## ZMO1480 – Electron transfer flavoprotein subunit beta, Zymomonas mobilis

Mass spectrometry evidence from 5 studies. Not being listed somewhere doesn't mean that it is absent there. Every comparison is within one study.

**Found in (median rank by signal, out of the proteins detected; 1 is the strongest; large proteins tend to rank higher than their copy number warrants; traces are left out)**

* cultured cells — no. 210 of 1500 (5 studies, 160 to 260)

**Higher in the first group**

* cellobiose-adapted growth vs glucose growth — cell pellets of Zymomonas mobilis ZM4 expressing Caulobacter crescentus glycosyl hydrolase GH3 — 1.5× (n=3)
* cellobiose-adapted growth vs glucose growth — extracellular fraction (culture supernatant) of Zymomonas mobilis ZM4 expressing Caulobacter crescentus glycosyl hydrolase GH3 — 1.7× (n=3)
* sucrose-adapted growth vs glucose growth — extracellular fraction (culture supernatant) of Zymomonas mobilis ZM4 expressing Caulobacter crescentus glycosyl hydrolase GH3 — 1.8× (n=3)
* 0.15 M isobutanol vs untreated minimal medium — Zymomonas mobilis ZM4 cultures grown anaerobically — 1.6× (n=4)